Title: Rattus norvegicus Nab2 Ngfi-A binding protein 2

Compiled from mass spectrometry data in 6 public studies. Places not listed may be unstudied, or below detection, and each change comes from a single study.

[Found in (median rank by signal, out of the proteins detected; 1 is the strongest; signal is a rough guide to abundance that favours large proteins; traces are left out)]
  atrial cardiomyocytes | rank 2500 of 4400 (1 study)
  neurointermediate lobe of pituitary | rank 3300 of 6800 (1 study)
  NR8383 cells | rank 4000 of 6000 (1 study)
  bone marrow mesenchymal stromal cells | rank 4700 of 7300 (1 study)

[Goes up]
  neonatal rat ventricular myocytes in culture | Tbx18 transduction vs GFP transduction | 1.6× (n=5)

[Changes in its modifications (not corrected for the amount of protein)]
  S154 and/or S157 phosphorylation (D4A4F4): differentiated rat L6 myotubes | aripiprazole vs untreated | 1.7× lower (n=4)